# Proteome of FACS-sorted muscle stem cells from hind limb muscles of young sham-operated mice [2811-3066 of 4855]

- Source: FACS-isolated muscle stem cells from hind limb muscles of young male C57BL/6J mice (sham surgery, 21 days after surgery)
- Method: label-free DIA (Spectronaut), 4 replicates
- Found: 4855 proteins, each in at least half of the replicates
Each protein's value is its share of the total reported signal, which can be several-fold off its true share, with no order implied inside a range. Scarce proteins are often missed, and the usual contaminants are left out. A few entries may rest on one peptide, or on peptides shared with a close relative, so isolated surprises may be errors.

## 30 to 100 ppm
Aarsd1 (Alanyl-tRNA editing protein Aarsd1); Acap2 (Arf-GAP with coiled-coil, ANK repeat and PH domain-containing protein 2); Afdn (Afadin); Ampd2 (AMP deaminase 2); Armc8 (Armadillo repeat-containing protein 8); Atp6v0c (V-type proton ATPase 16 kDa proteolipid subunit c); Atp6v1e1 (V-type proton ATPase subunit E 1); Bacc1 (BPTF-associated chromatin complex component 1); Bak1 (Bcl-2 homologous antagonist/killer); Bcl2l13 (Bcl-2-like protein 13); Bcl7c (B-cell CLL/lymphoma 7 protein family member C); Bysl (Bystin); Cask (Peripheral plasma membrane protein CASK); Ccdc90b (Coiled-coil domain-containing protein 90B, mitochondrial); Cdc40 (Pre-mRNA-processing factor 17); Cetn3 (Centrin-3).
Chmp1b2 (Charged multivesicular body protein 1B2); Clp1 (Polyribonucleotide 5'-hydroxyl-kinase Clp1); Cma1 (Chymase); Cpsf2 (Cleavage and polyadenylation specificity factor subunit 2); Cpsf3 (Cleavage and polyadenylation specificity factor subunit 3); Cr1l (Complement component receptor 1-like protein); Crtc2 (CREB-regulated transcription coactivator 2); Csnk1d (Casein kinase I isoform delta); Ctdspl2 (CTD small phosphatase-like protein 2); Cul3 (Cullin-3); Ddx56 (Probable ATP-dependent RNA helicase DDX56); Dennd10 (DENN domain-containing protein 10); Dhfr (Dihydrofolate reductase); Diaph2 (Protein diaphanous homolog 2); Dnaja3 (DnaJ homolog subfamily A member 3, mitochondrial); Dnajc17 (DnaJ homolog subfamily C member 17).
Dus3l (tRNA-dihydrouridine(47) synthase [NAD(P)(+)]-like); Eif5b (Eukaryotic translation initiation factor 5B); Epb41l3 (Band 4.1-like protein 3); Eppk1 (Epiplakin); Exosc1 (Exosome complex component CSL4); Ezr (Ezrin); Fam53b (Protein FAM53B); Fbxo22 (F-box only protein 22); Fmo1 (Flavin-containing monooxygenase 1); Fn3krp (Ketosamine-3-kinase); Foxo3 (Forkhead box protein O3); Fry (Protein furry homolog); Fxn (Frataxin, mitochondrial); Fxyd6 (FXYD domain-containing ion transport regulator 6); G3bp2 (Ras GTPase-activating protein-binding protein 2); Gnai1 (Guanine nucleotide-binding protein G(i) subunit alpha-1).
Gnb4 (Guanine nucleotide-binding protein subunit beta-4); Grb10 (Growth factor receptor-bound protein 10); Gtf3c2 (General transcription factor 3C polypeptide 2); Heyl (Hairy/enhancer-of-split related with YRPW motif-like protein); Hpf1 (Histone PARylation factor 1); Igfbp7 (Insulin-like growth factor-binding protein 7); Ints3 (Integrator complex subunit 3); Isy1 (Pre-mRNA-splicing factor ISY1 homolog); Kpna4 (Importin subunit alpha-3); Lin7c (Protein lin-7 homolog C); Mbd1 (Methyl-CpG-binding domain protein 1); Mcrip1 (Mapk-regulated corepressor-interacting protein 1); Memo1 (Protein MEMO1); Men1 (Menin); Mindy1 (Ubiquitin carboxyl-terminal hydrolase MINDY-1); Morf4l1 (Mortality factor 4-like protein 1).
Mrps33 (Small ribosomal subunit protein mS33); Mrps5 (Small ribosomal subunit protein uS5m); Msrb3 (Methionine-R-sulfoxide reductase B3, mitochondrial); Mturn (Maturin); Nek9 (Serine/threonine-protein kinase Nek9); Nf2 (Merlin); Nfu1 (NFU1 iron-sulfur cluster scaffold homolog, mitochondrial); Notch3 (Neurogenic locus notch homolog protein 3); Npm3 (Nucleoplasmin-3); Ntm (Neurotrimin); Nudt16l1 (Tudor-interacting repair regulator protein); Oard1 (ADP-ribose glycohydrolase OARD1); Pcgf2/Bmi1 (Polycomb group RING finger protein 2); Pecr (Peroxisomal trans-2-enoyl-CoA reductase); Phax (Phosphorylated adapter RNA export protein); Phykpl (5-phosphohydroxy-L-lysine phospho-lyase).
Pias1/Pias2 (E3 SUMO-protein ligase PIAS1); Pip4k2a (Phosphatidylinositol 5-phosphate 4-kinase type-2 alpha); Pip4k2c (Phosphatidylinositol 5-phosphate 4-kinase type-2 gamma); Plekhf2 (Pleckstrin homology domain-containing family F member 2); Plpp3 (Phospholipid phosphatase 3); Pofut1 (GDP-fucose protein O-fucosyltransferase 1); Polr2g (DNA-directed RNA polymerase II subunit RPB7); Polr2h (DNA-directed RNA polymerases I, II, and III subunit RPABC3); Prkab1 (5'-AMP-activated protein kinase subunit beta-1); Prmt5 (Protein arginine N-methyltransferase 5); Prodh (Proline dehydrogenase 1, mitochondrial); Prorsd1 (Prolyl-tRNA synthetase associated domain-containing protein 1); Prpsap2 (Phosphoribosyl pyrophosphate synthase-associated protein 2); Ptpn23 (Tyrosine-protein phosphatase non-receptor type 23); Pus7l (Pseudouridylate synthase PUS7L); Pxn (Paxillin).
Q80WR5 (UPF0688 protein C1orf174 homolog); Rab12 (Ras-related protein Rab-12); Rap2a (Ras-related protein Rap-2a); Rbm42 (RNA-binding protein 42); Reps1 (RalBP1-associated Eps domain-containing protein 1); Rmdn3 (Regulator of microtubule dynamics protein 3); Rnf20 (E3 ubiquitin-protein ligase BRE1A); Rps19bp1 (Active regulator of SIRT1); Rrm1 (Ribonucleoside-diphosphate reductase large subunit); Scamp1 (Secretory carrier-associated membrane protein 1); Seh1l (Nucleoporin SEH1); Setd2 (Histone-lysine N-methyltransferase SETD2); Slc12a4 (Solute carrier family 12 member 4); Slc30a7 (Zinc transporter 7); Smpdl3a (Cyclic GMP-AMP phosphodiesterase SMPDL3A); Sppl2a (Signal peptide peptidase-like 2A).
Stau1 (Double-stranded RNA-binding protein Staufen homolog 1); Steep1 (STING ER exit protein); Suds3 (Sin3 histone deacetylase corepressor complex component SDS3); Synj2bp (Synaptojanin-2-binding protein); Tacc1 (Transforming acidic coiled-coil-containing protein 1); Thoc5 (THO complex subunit 5 homolog); Timm44 (Mitochondrial import inner membrane translocase subunit TIM44); Tiprl (TIP41-like protein); Tmbim6 (Bax inhibitor 1); Tmem38b (Trimeric intracellular cation channel type B); Trip6 (Thyroid receptor-interacting protein 6); Ttc33 (Tetratricopeptide repeat protein 33); Uba6 (Ubiquitin-like modifier-activating enzyme 6); Ube2v1 (Ubiquitin-conjugating enzyme E2 variant 1); Ugdh (UDP-glucose 6-dehydrogenase); Usp10 (Ubiquitin carboxyl-terminal hydrolase 10).
Usp47 (Ubiquitin carboxyl-terminal hydrolase 47); Vps45 (Vacuolar protein sorting-associated protein 45); Yif1b (Protein YIF1B); Zfx (Zinc finger X-chromosomal protein).

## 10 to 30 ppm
Abhd12 (Lysophosphatidylserine lipase ABHD12); Abr (Active breakpoint cluster region-related protein); Acot7 (Cytosolic acyl coenzyme A thioester hydrolase); Akt2 (RAC-beta serine/threonine-protein kinase); Alg9 (Alpha-1,2-mannosyltransferase ALG9); Alkbh5 (RNA demethylase ALKBH5); Amacr (Alpha-methylacyl-CoA racemase); Arhgef25 (Rho guanine nucleotide exchange factor 25); Arl6ip1 (ADP-ribosylation factor-like protein 6-interacting protein 1); Bcap29 (B-cell receptor-associated protein 29); Cdc73 (Parafibromin); Cdk4 (Cyclin-dependent kinase 4); Cep128 (Centrosomal protein of 128 kDa); Cep250 (Centrosome-associated protein CEP250); Cert1 (Ceramide transfer protein); Cmya5 (Cardiomyopathy-associated protein 5); Coq3 (Ubiquinone biosynthesis O-methyltransferase, mitochondrial); Crocc (Rootletin); Cul4a (Cullin-4A); Cyth3 (Cytohesin-3); Dctn5 (Dynactin subunit 5); Ddb2 (DNA damage-binding protein 2); Degs1 (Sphingolipid delta(4)-desaturase DES1); Dnaja4 (DnaJ homolog subfamily A member 4); Dpy19l1 (Protein C-mannosyl-transferase DPY19L1); Eef1akmt2 (EEF1A lysine methyltransferase 2); Elac2 (Zinc phosphodiesterase ELAC protein 2); Elp1 (Elongator complex protein 1).
Ethe1 (Persulfide dioxygenase ETHE1, mitochondrial); Exosc2 (Exosome complex component RRP4); Exosc7 (Exosome complex exonuclease RRP42); Fabp5 (Fatty acid-binding protein 5); Fam76a (Protein FAM76A); Fmo2 (Dimethylaniline monooxygenase [N-oxide-forming] 2); Gamt (Guanidinoacetate N-methyltransferase); Gga1 (ADP-ribosylation factor-binding protein GGA1); Gopc (Golgi-associated PDZ and coiled-coil motif-containing protein); Gpkow (G-patch domain and KOW motifs-containing protein); Gys1 (Glycogen [starch] synthase, muscle); Hs1bp3 (HCLS1-binding protein 3); Hsd17b7 (3-keto-steroid reductase/17-beta-hydroxysteroid dehydrogenase 7); Hsdl1 (Inactive hydroxysteroid dehydrogenase-like protein 1); Htra2 (Serine protease HTRA2, mitochondrial); Iah1 (Isoamyl acetate-hydrolyzing esterase 1 homolog); Il34 (Interleukin-34); Inpp4b (Type II inositol 3,4-bisphosphate 4-phosphatase); IntS13 (Integrator complex subunit 13); Jpt2 (Jupiter microtubule associated homolog 2); Kctd12 (BTB/POZ domain-containing protein KCTD12); Kdm1a (Lysine-specific histone demethylase 1A); Kirrel1 (Kin of IRRE-like protein 1); Lgmn (Legumain); Lig3 (DNA ligase 3); Lrch1 (Leucine-rich repeat and calponin homology domain-containing protein 1); Lrrc8c (Volume-regulated anion channel subunit LRRC8C); Map2k2 (Dual specificity mitogen-activated protein kinase kinase 2).
Map2k4 (Dual specificity mitogen-activated protein kinase kinase 4); Map7d3 (MAP7 domain-containing protein 3); Mcat (Malonyl-CoA-acyl carrier protein transacylase, mitochondrial); Micu1 (Calcium uptake protein 1, mitochondrial); Mnat1 (CDK-activating kinase assembly factor MAT1); Mpi (Mannose-6-phosphate isomerase); Mrpl16 (Large ribosomal subunit protein uL16m); Mrpl23 (Large ribosomal subunit protein uL23m); Mrpl41 (Large ribosomal subunit protein mL41); Mrrf (Ribosome-recycling factor, mitochondrial); Naa10 (N-alpha-acetyltransferase 10); Nagk (N-acetyl-D-glucosamine kinase); Nemp2 (Nuclear envelope integral membrane protein 2); Nfatc2ip (NFATC2-interacting protein); Nostrin (Nostrin); Nrdc (Nardilysin); Otud6b (Deubiquitinase OTUD6B); Oxr1 (Oxidation resistance protein 1); Oxsm (3-oxoacyl-[acyl-carrier-protein] synthase, mitochondrial); Pals2 (Protein PALS2); Pdk2 ([Pyruvate dehydrogenase (acetyl-transferring)] kinase isozyme 2, mitochondrial); Plod1 (Procollagen-lysine,2-oxoglutarate 5-dioxygenase 1); Pof1b (Protein POF1B); Pold1 (DNA polymerase delta catalytic subunit); Polr2j (DNA-directed RNA polymerase II subunit RPB11); Ppfibp1 (Liprin-beta-1); Ppp1r8 (Nuclear inhibitor of protein phosphatase 1); Prpf38a (Pre-mRNA-splicing factor 38A).
Ptk7 (Inactive tyrosine-protein kinase 7); Q8VE95 (UPF0598 protein C8orf82 homolog); Q9D937 (Uncharacterized protein C11orf98 homolog); Rab24 (Ras-related protein Rab-24); Rbm22 (Pre-mRNA-splicing factor RBM22); Rbpms (RNA-binding protein with multiple splicing); Rnaseh2a (Ribonuclease H2 subunit A); Rpa3 (Replication protein A 14 kDa subunit); Rpf2 (Ribosome production factor 2 homolog); Rprd2 (Regulation of nuclear pre-mRNA domain-containing protein 2); Rrp8 (Ribosomal RNA-processing protein 8); Sap130 (Histone deacetylase complex subunit SAP130); Scrib (Protein scribble homolog); Sdf4 (45 kDa calcium-binding protein); Selenom (Selenoprotein M); Selenot (Thioredoxin reductase-like selenoprotein T); Slc16a3 (Monocarboxylate transporter 4); Slc25a22 (Mitochondrial glutamate carrier 1); Slc44a1 (Choline transporter-like protein 1); Smarcd2 (SWI/SNF-related matrix-associated actin-dependent regulator of chromatin subfamily D member 2); Smc5 (Structural maintenance of chromosomes protein 5); Smc6 (Structural maintenance of chromosomes protein 6); Specc1 (Cytospin-B); Spin1 (Spindlin-1); Stk38 (Serine/threonine-protein kinase 38); Strip1 (Striatin-interacting protein 1); Taok1 (Serine/threonine-protein kinase TAO1); Tbl1x (F-box-like/WD repeat-containing protein TBL1X).
Tead3 (Transcriptional enhancer factor TEF-5); Terf2 (Telomeric repeat-binding factor 2); Timm8a1 (Mitochondrial import inner membrane translocase subunit Tim8 A); Tmem115 (Transmembrane protein 115); Tmem87a (Transmembrane protein 87A); Txn2 (Thioredoxin, mitochondrial); Unc45a (Protein unc-45 homolog A); Vamp8 (Vesicle-associated membrane protein 8); Wfs1 (Wolframin); Yap1 (Transcriptional coactivator YAP1); Zfp91 (E3 ubiquitin-protein ligase ZFP91); Znf148 (Zinc finger protein 148).